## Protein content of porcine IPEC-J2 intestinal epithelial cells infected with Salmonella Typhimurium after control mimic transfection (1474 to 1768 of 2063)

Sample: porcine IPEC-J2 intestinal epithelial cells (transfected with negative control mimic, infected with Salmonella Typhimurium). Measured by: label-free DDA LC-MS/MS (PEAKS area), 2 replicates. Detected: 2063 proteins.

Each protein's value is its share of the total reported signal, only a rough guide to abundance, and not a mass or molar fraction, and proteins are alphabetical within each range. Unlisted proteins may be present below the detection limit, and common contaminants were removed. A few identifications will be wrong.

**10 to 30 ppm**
Alanyl-tRNA editing protein Aarsd1 (AARSD1) [A0A287BF30]; 4'-phosphopantetheinyl transferase (AASDHPPT) [F1SV35]; ATP binding cassette subfamily E member 1 (ABCE1) [F1RS49]; ATP-binding cassette sub-family F (GCN20) member 2 (ABCF2) [F1SSL4]; Actinin alpha 3 (ACTN3) [A0A480REY2]; Adducin 1 (ADD1) [F1S8P9]; ADP dependent glucokinase (ADPGK) [A0A5G2QK01]; Clat_adaptor_s domain-containing protein (AP3S1) [A0A286ZWS9]; ADP-ribosylation factor 6 (ARF6) [Q007T5]; ADP ribosylation factor like GTPase 1 (ARL1) [Q52NJ5]; Armadillo repeat containing 10 (ARMC10) [F1SB68].
Arp2/3 complex 34 kDa subunit (ARPC2) [A0A287A1D1]; ASPSCR1 tether for SLC2A4 UBX domain containing (ASPSCR1) [A0A287BCG1]; Autophagy related 3 (ATG3) [F1SLS7]; V-type proton ATPase subunit a (ATP6V0A1) [F1S0R1]; BAG cochaperone 3 (BAG3) [F1S415]; BCL2-associated athanogene 6 (BAG6) [A0A2C9F3H8]; Uncharacterized protein (BYSL) [I3LH38]; Chromosome 7 C6orf132 homolog (C7H6orf132) [A0A286ZRH1]; Coactivator-associated arginine methyltransferase 1 (CARM1) [A0A286ZLV5]; Coiled-coil domain containing 6 (CCDC6) [F1RG04]; Cyclin-Y-like protein 1 isoform 3 (CCNYL1) [I3L5S3].
Protein kinase domain-containing protein (CDK2) [A0A287ARC7]; Uncharacterized protein (CEACAM1) [I3L9E5]; CDGSH iron sulfur domain 2 (CISD2) [F1S108]; CKLF like MARVEL transmembrane domain containing 6 (CMTM6) [A0A287AG50]; CCR4-NOT transcription complex subunit 1 (CNOT1) [I3LIC6]; 2' 3'-cyclic-nucleotide 3'-phosphodiesterase (CNP) [A0A286ZZ12]; Component of oligomeric Golgi complex 3 (COG3) [I3LEH3]; Coatomer subunit gamma (COPG2) [A0A286ZQ12]; COP9 signalosome subunit 5 (COPS5) [F2Z540]; Protein disulfide-isomerase (CRELD1) [F1SQD9]; Beta/gamma crystallin domain-containing protein 1 isoform X1 (CRYBG1) [A0A5G2QWA5].
Alpha N-catenin (CTNNA2) [A0A480F400]; Cullin 1 (CUL1) [F1SAD7]; Cullin 3 (CUL3) [A0A287A2J9]; Spliceosome-associated protein CWC15 homolog (CWC15) [F1STJ3]; Density-regulated protein (DENR) [F1REW9]; DnaJ homolog subfamily B member 11 (DNAJB11) [F1SFJ8]; J domain-containing protein (DNAJC13) [A0A286ZNK9]; Uncharacterized protein (DNAJC3) [A0A5G2QXQ7]; Enoyl-CoA hydratase (EHHADH) [I3LJ48]; Eukaryotic translation initiation factor 2B subunit gamma (EIF2B3) [A0A5G2R3B1]; Elongin-C (ELOC) [F2Z545].
FERM domain-containing protein (EPB41L1) [A0A287ARK5]; Junctional adhesion molecule 1 (F11R) [A0A5K1V5T2]; Fatty acyl-CoA reductase (FAR1) [A0A287ARK4]; Adrenodoxin, mitochondrial (FDX1) [P00258]; Mitochondrial fission 1 protein (FIS1) [A0A287ADK7]; Gamma-glutamyl carboxylase (GGCX) [A0A5G2QLP4]; GRB10 interacting GYF protein 2 (GIGYF2) [A0A5G2QA97]; Mannose-1-phosphate guanyltransferase alpha (GMPPA) [A0A140TAL0]; Golgin A3 (GOLGA3) [A0A287BTI4]; Beta-glucuronidase (GUSB) [Q4FAT7]; Histone H2B (H2BC11) [A0A287A7G8].
Histone acetyltransferase type B catalytic subunit (HAT1) [A0A5G2QYN9]; Heterogeneous nuclear ribonucleoproteins C1/C2 isoform X2 (HNRNPC) [A0A287AA79]; Heterogeneous nuclear ribonucleoprotein U like 1 (HNRNPUL1) [I3LU51]; Uncharacterized protein (HS2ST1) [A0A287AC51]; HSPA (Hsp70) binding protein 1 (HSPBP1) [F1RMR6]; IK cytokine (IK) [A0A287AEW1]; IQ motif containing GTPase activating protein 2 (IQGAP2) [F1S2H8]; Integrin subunit alpha V (ITGAV) [K7GPM1]; Importin subunit alpha (KPNA3) [A0A5G2R9E6]; GTPase KRas isoform X2 (KRAS) [A0A287B854]; Laminin subunit alpha 3 (LAMA3) [F1SBB3].
La ribonucleoprotein 4 (LARP4) [A0A5G2QTA6]; LIM domain kinase 2 (LIMK2) [A0A287BCH1]; CAP-ZIP_m domain-containing protein (LOC100522401) [A0A5G2QJ50]; Uncharacterized protein (LOC102162486) [A0A287ARJ9]; Uncharacterized protein (LRRC40) [F1S833]; Cation-dependent mannose-6-phosphate receptor isoform 1 (M6PR) [A0A480WYK9]; Microtubule associated protein 7 (MAP7) [A0A287B9U0]; Mitochondrial antiviral signaling protein (MAVS) [A0A5K1V3V4]; Methionine aminopeptidase (METAP1) [A0A480L5Q2]; Methionine aminopeptidase 2 (METAP2) [A0A287AD42]; Methylmalonyl-CoA mutase, mitochondrial (MMUT) [Q8MI68].
Mitochondrial ribosomal protein L39 (MRPL39) [A0A287ANF1]; Mitochondrial ribosomal protein L40 (MRPL40) [A0A5G2R2V2]; Myelin expression factor 2 (MYEF2) [A0A287BM58]; Myosin heavy chain 9 (MYH9) [A0A5G2R8R0]; Non-SMC condensin I complex subunit G (NCAPG) [F1S5C5]; Nuclear receptor binding protein 1 (NRBP1) [A0A286ZI57]; Vesicle-fusing ATPase (NSF) [F1RRS3]; Cytosolic Fe-S cluster assembly factor NUBP1 (NUBP1) [A0A5G2RCL1]; Nucleobindin-1 (NUCB1) [A0A5G2RF91]; Nuclear pore complex protein (NUP107) [A0A5G2QG47]; Nucleoporin 133 (NUP133) [A0A287AHL6].
Nucleoporin 155 (NUP155) [A0A286ZQ50]; Nucleoporin 50 (NUP50) [F1SJU9]; Nuclear pore complex protein Nup96 (NUP98) [A0A287A7V8]; Opioid growth factor receptor (OGFR) [A0A287AST1]; Oxysterol-binding protein (OSBPL9) [A0A5G2R539]; WD_REPEATS_REGION domain-containing protein (PAAF1) [A0A287BLC9]; AIR carboxylase (PAICS) [A0A287AI68]; Pro-apoptotic WT1 regulator (PAWR) [A0A287ARB3]; Dihydrolipoamide acetyltransferase component of pyruvate dehydrogenase complex (PDHX) [F1SGT3]; Protein disulfide isomerase family A member 5 (PDIA5) [F1SQ40]; 3-phosphoinositide-dependent protein kinase 1 (PDPK1) [A0A286ZV67].
Pyridoxal kinase (PDXK) [O46560]; Penta-EF-hand domain containing 1 (PEF1) [A0A287AG15]; Procollagen-lysine 5-dioxygenase (PLOD2) [A0A287BJL8]; SCP2 domain-containing protein (PODN) [A0A5G2QMJ3]; Peptidyl-prolyl cis-trans isomerase (PPIL3) [F2Z5T7]; Serine/threonine-protein phosphatase (PPP1CC) [A0A5G2Q7T5]; Serine/threonine-protein phosphatase (PPP3CA) [A0A286ZXJ6]; Protein phosphatase 4 regulatory subunit 1 (PPP4R1) [A0A287AB21]; Phosphoribosyl transferase domain containing 1 (PRTFDC1) [A0A5G2QF67]; Cyclooxygenase-2 (PTGS2) [A0A286ZV73]; Uncharacterized protein (PTMS) [A0A287B883].
Serine/threonine-protein phosphatase 2A activator (PTPA) [F1RR44]; Protein tyrosine phosphatase non-receptor type 23 (PTPN23) [A0A287AFP0]; Pumilio RNA binding family member 1 (PUM1) [A0A287BHU5]; Reticulocalbin-1 (RCN1) [F1SGP8]; RHOB (RHOB) [Q06AT8]; Ro60 Y RNA binding protein (RO60) [A0A287B6J4]; Ribosome production factor 2 homolog (RPF2) [A0A5G2R6C9]; Ribose-5-phosphate isomerase (RPIA) [A2TLM1]; Ribosomal RNA processing 12 homolog (RRP12) [F1S8Y8]; RUN and FYVE domain containing 1 (RUFY1) [A0A5G2QEU1]; 18 kDa Sin3-associated polypeptide (SAP18) [A0A480ULF1].
Scavenger receptor class B member 2 (SCARB2) [A0A5G2QEC5]; Signal peptidase complex catalytic subunit SEC11 (SEC11A) [A0A5G2R563]; SEC23 interacting protein (SEC23IP) [F1S409]; Translocation protein SEC62 (SEC62) [I3LND2]; Sestrin 2 (SESN2) [A0A5G2QR10]; S-phase kinase-associated protein 1 (SKP1) [A0A5G2R017]; Monocarboxylate transporter 1 (SLC16A1) [M3UZ54]; Phosphate transporter (SLC20A2) [I3L7K6]; Structural maintenance of chromosomes protein (SMC1A) [F2Z5A8]; Synaptosome associated protein 29 (SNAP29) [A0A287AXY6]; Spermatid perinuclear RNA-binding protein (STRBP) [A0A5G2QS05].
Striatin 3 (STRN3) [A0A287BPF1]; Transcription elongation factor spt6 (SUPT6H) [F1RNB0]; TATA-box binding protein associated factor 15 (TAF15) [F1S187]; Cytoskeleton-associated protein 1 (TBCB) [Q8HXL4]; Terminal nucleotidyltransferase 4B (TENT4B) [A0A5G2QVZ4]; Triokinase/FMN cyclase (TKFC) [F1RKQ4]; V-type proton ATPase subunit G (TMEM268) [A0A287AKZ9]; Transmembrane protein 33 (TMEM33) [A0A286ZXJ3]; Thioredoxin related transmembrane protein 3 (TMX3) [A0A5G2QE39]; Uncharacterized protein (TSNAX) [A0A287B8Q8]; Tubulin alpha chain (TUBA4A) [A0A286ZNY1].
Twinfilin actin binding protein 2 (TWF2) [A0A5G2Q7I8]; UFM1-activating enzyme (UBA5) [F1SNT0]; E2 ubiquitin-conjugating enzyme (UBE2K) [A0A286ZXT8]; Ubiquitin protein ligase E3 component n-recognin 4 (UBR4) [F1SUQ5]; Vitamin-K-epoxide reductase (warfarin-sensitive) (VKORC1) [A0A287B0I6]; Vacuolar protein sorting-associated protein 29 (VPS29) [A0A5G2QIE0]; Tryptophanyl-tRNA synthetase (WARS2) [F1SAZ6]; WH2 domain-containing protein (WASHC1) [F1SK83]; WASH complex subunit 4 (WASHC4) [F1SG40]; Exportin 7 (XPO7) [F1RMC3]; Longin domain-containing protein (YKT6) [F1SSG1].
Ig-like domain-containing protein (ZBTB22) [F1RZT0]; Zinc finger protein 207 (ZNF207) [A0A287BAJ4]; Centromere/kinetochore protein zw10 homolog (ZW10) [F1SM67].

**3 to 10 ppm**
Acetoacetyl-CoA synthetase (AACS) [F1RFP8]; ATP binding cassette subfamily F member 3 (ABCF3) [I3LB03]; ABRA C-terminal-like protein (ABRACL) [F1S6Z3]; Acetyl-CoA acyltransferase 2 (ACAA2) [F6PZX4]; Acyl-CoA thioesterase 7 (ACOT7) [A0A287A7V2]; Acyl-coenzyme A oxidase (ACOX1) [A0A287A7S9]; Propionate--CoA ligase (ACSS2) [A0A287BEZ5]; ADP-ribosylserine hydrolase (ADPRS) [F1SV59]; Anterior gradient 2 protein disulphide isomerase family member (AGR2) [A0A287AM82]; GTP:AMP phosphotransferase AK3 mitochondrial (AK3) [A0A5G2QPK4]; Activated leukocyte cell adhesion molecule (ALCAM) [A0A287AT81]; Multifunctional fusion protein (ALDH4A1) [I3LNB4]; AP-1 complex subunit gamma (AP1G2) [F1SS42]; AP-1 complex subunit mu-2 (AP1M2) [I3LE99]; Uncharacterized protein (ARL6IP1) [A0A5G2QX10]; Armadillo repeat-containing protein 8 (ARMC8) [A0A287B1R6]; N-acylsphingosine amidohydrolase 1 (ASAH1) [F1SES5]; Branched-chain-amino-acid aminotransferase mitochondrial (BCAT2) [A0A287AGJ3]; B-TFIID TATA-box binding protein associated factor 1 (BTAF1) [F1SCA0]; CD109 antigen isoform 1 preproprotein (CD109) [K7GKY0]; Non-specific serine/threonine protein kinase (CDC42BPG) [F1RQR3]; CUB domain containing protein 1 (CDCP1) [F1SRD0]; CDP-diacylglycerol--inositol 3-phosphatidyltransferase (CDIPT) [A0A5G2QCP7]; Cytoplasmic linker associated protein 2 (CLASP2) [F1RRD7]; COP9 signalosome subunit 7A (COPS7A) [F2Z5Q3]; Cytochrome c oxidase subunit 7A2 like (COX7A2L) [F1S4V0]; Cleavage and polyadenylation specific factor 7 (CPSF7) [A0A286ZTD7]; Casein kinase 2 alpha 2 (CSNK2A2) [K9IVE3]; C-terminal binding protein 2 (CTBP2) [F1SDN6].
Dihydrolipoamide acetyltransferase component of pyruvate dehydrogenase complex (DBT) [A0A5G2QFH7]; Dynactin subunit 4 (DCTN4) [A0A286ZL98]; RNA helicase (DDX24) [F1SCG7]; Dynein axonemal assembly factor 5 (DNAAF5) [F1RIY8]; DnaJ homolog subfamily A member 1 isoform 1 (DNAJA1) [F1SE73]; Deoxynucleotidyltransferase terminal interacting protein 2 (DNTTIP2) [F1S537]; Deoxyhypusine hydroxylase (DOHH) [A0A287AF73]; Dolichol-phosphate mannosyltransferase subunit 1 (DPM1) [A5GFZ5]; Dual specificity protein phosphatase (DUSP3) [A0A480UG54]; Dynein light intermediate chain (DYNC1LI1) [A0A287AIW3]; Extracellular matrix protein 1 (ECM1) [A0A287BHL7]; Enhancer of mRNA-decapping protein 4 (EDC4) [F1S2J4]; EH domain containing 4 (EHD4) [I3LDA5]; EI24 autophagy associated transmembrane protein (EI24) [A0A287B0K4]; Eukaryotic translation initiation factor 1 (EIF1) [A0A5G2QLD8]; Translation initiation factor eIF-2B subunit alpha (EIF2B1) [A0A286ZJA8]; eIF-2B GDP-GTP exchange factor subunit epsilon (EIF2B5) [I3LEF1]; Elongation of very long chain fatty acids protein 1 (ELOVL1) [A0A287AJA7]; Receptor protein-tyrosine kinase (EPHA2) [F1SUT8]; ELKS/RAB6-interacting/CAST family member 1 (ERC1) [A0A287BQP9]; Epithelial splicing regulatory protein 1 (ESRP1) [A0A286ZQA9]; Protein FAM136A (FAM136A) [F1SLD2]; NADPH:adrenodoxin oxidoreductase mitochondrial (FDXR) [A0A287B6C5]; Uncharacterized protein (FNTA) [A0A287AB08]; GATA zinc finger domain containing 2B (GATAD2B) [A0A287AQH0]; Gem nuclear organelle associated protein 5 (GEMIN5) [A0A286ZWZ7]; Alpha-galactosidase (GLA) [A0A287B636]; GNAS complex locus (GNAS) [A5GFU0]; Guanine nucleotide-binding protein-like 3 (GNL3) [F1SH97].
GOLGA2L5 domain-containing protein (GOLGA2) [A0A5G2QR08]; Huntingtin interacting protein 1 related (HIP1R) [F1REX8]; Hexokinase (HK2) [A0A5G2R6R1]; Uncharacterized protein (HMGN1) [A0A5G2QQN1]; Hydroxysteroid dehydrogenase like 2 (HSDL2) [A0A5G2R0Z8]; HIV-1 Tat interactive protein 2 (HTATIP2) [A0A5G2QQJ7]; Iron-sulfur cluster assembly factor IBA57 (IBA57) [A0A5G2QMR2]; Isopentenyl-diphosphate Delta-isomerase (IDI1) [I3LDY2]; Uncharacterized protein (IFIT5) [A0A5G2R0A9]; Insulin like growth factor 2 mRNA binding protein 3 (IGF2BP3) [A0A287BBQ0]; 59 kDa serine/threonine-protein kinase (ILK) [A0A287A8C3]; Kinesin-like protein (KIF5A) [A0A287B7W7]; KRR1 small subunit processome component (KRR1) [A0A287BCI5]; Uncharacterized protein (LOC100152428) [A0A5G2QI81]; Ribonucleoprotein PTB-binding 1 (LOC100526209) [F1S3K7]; Retinol dehydrogenase 16 (LOC100626199) [A0A5G2RH37]; Ubiquitin-activating enzyme E1 (LOC110257910) [A0A287A3T5]; MAP7 domain containing 1 (MAP7D1) [F1SV46]; Mitochondrial ribosomal protein S5 (MRPS5) [A0A5G2R9J8]; 28S ribosomal protein S9 mitochondrial (MRPS9) [I3LU08]; Ribosome assembly factor mrt4 (MRTO4) [A0A286ZIJ2]; Metastasis associated 1 family member 3 (MTA3) [I3LTS3]; Metaxin-2 (MTX2) [A0A5G2RKU5]; GlcNAc kinase (NAGK) [A0A286ZMD1]; N-myc downstream-regulated gene 1 protein (NDRG1) [A0A287BKE2]; NADH dehydrogenase [ubiquinone] 1 alpha subcomplex subunit 12 (NDUFA12) [F1SQP4]; Complex I-B14 (NDUFA6) [F1SJP6]; HECT-type E3 ubiquitin transferase (NEDD4L) [A0A286ZVS8]; NIMA related kinase 7 (NEK7) [A0A287BE42].
Negative elongation factor complex member A (NELFA) [A0A5G2QT16]; NudC domain-containing protein 1 (NUDCD1) [F1S1G5]; Nucleoporin 160 (NUP160) [F1SIF8]; Nucleoporin 88 (NUP88) [A0A287A9U8]; 3'-phosphoadenosine-5'-phosphosulfate synthase (PAPSS2) [K7GRA6]; Poly [ADP-ribose] polymerase (PARP1) [I3LDH3]; Pyruvate carboxylase (PC) [F1RUV5]; PDS5 cohesin associated factor A (PDS5A) [A0A287BMZ8]; Phosphoglucomutase 1 (PGM1) [F1S814]; Pleckstrin homology like domain family B member 2 (PHLDB2) [A0A5G2R4D1]; Phosphatidylinositol binding clathrin assembly protein (PICALM) [F1STS9]; Phosphatidylinositol glycan anchor biosynthesis class S (PIGS) [I3LLF3]; Phospholipase A2 activating protein (PLAA) [A0A5G2R0I9]; Phosphomannomutase (PMM2) [A0A5G2QI20]; Protein phosphatase 1 regulatory subunit 13 like (PPP1R13L) [A0A287BTD2]; Uncharacterized protein (PPP1R7) [A0A287AZ47]; Protein phosphatase 2 regulatory subunit B'gamma (PPP2R5C) [A0A5G2RCB5]; PRP6 homolog (PRPF6) [A0A287ATC4]; TIR domain-containing protein (PRPS2) [A0A287AW13]; Tyrosine-protein phosphatase non-receptor type (PTPN1) [A0A287BAQ6]; Double-strand-break repair protein rad21 homolog (RAD21) [F1S1K0]; UV excision repair protein RAD23 (RAD23B) [F1SP32]; Zinc-hook domain-containing protein (RAD50) [A0A287ASM3]; RAP1A member of RAS oncogene family (RAP1A) [F2Z5K3]; Reticulophagy regulator 3 (RETREG3) [A0A287BPH4]; RNA polymerase II associated protein 3 (RPAP3) [A0A287A4S4]; Large ribosomal subunit protein uL30 (RPL7L1) [A5GFQ0]; SAC1 like phosphatidylinositide phosphatase (SACM1L) [A0A5G2QH54]; Small COPII coat GTPase SAR1B (SAR1B) [Q5PYH3].
SWI/SNF related matrix associated actin dependent regulator of chromatin subfamily c member 2 (SMARCC2) [F1SM00]; Tudor domain-containing protein (SMN1) [A0A5G2QJ09]; Sorting nexin 4 (SNX4) [A0A287A9C0]; Sperm-associated antigen 1 (SPAG1) [F1S0Q3]; Serine peptidase inhibitor Kunitz type 2 (SPINT2) [A0A287BHH9]; Signal recognition particle 14 kDa protein (SRP14) [F1SS29]; Striatin (STRN) [F1S4P0]; Phosphatidate cytidylyltransferase mitochondrial (TAMM41) [A0A5G2R6W5]; Transducin beta like 2 (TBL2) [F1RJN4]; NEDD8-activating enzyme E1 regulatory subunit (TERB1) [A0A5G2R3T5]; TOX high mobility group box family member 4 (TOX4) [I3LAV9]; TSR1 ribosome maturation factor (TSR1) [A0A287B893]; Gamma-tubulin complex component (TUBGCP3) [F1RN46]; Ubiquitin-conjugating enzyme E2 J1 (UBE2J1) [A0A287AH57]; UBX domain protein 1 (UBXN1) [A0A287AZM3]; Ubiquitin carboxyl-terminal hydrolase isozyme L5 (UCHL5) [Q06AT3]; Ubiquitin-fold modifier-conjugating enzyme 1 (UFC1) [F2Z530]; ESCRT-II complex subunit VPS25 (VPS25) [A0A287AAM6]; Vacuolar protein sorting-associated protein 51 homolog (VPS51) [A0A287AGP8]; WASH complex subunit 5 (WASHC5) [F1RRR5]; Neural Wiskott-Aldrich syndrome protein (WASL) [A0A287ATX4]; WD repeat-containing protein 55 (WDR55) [F1RGE2].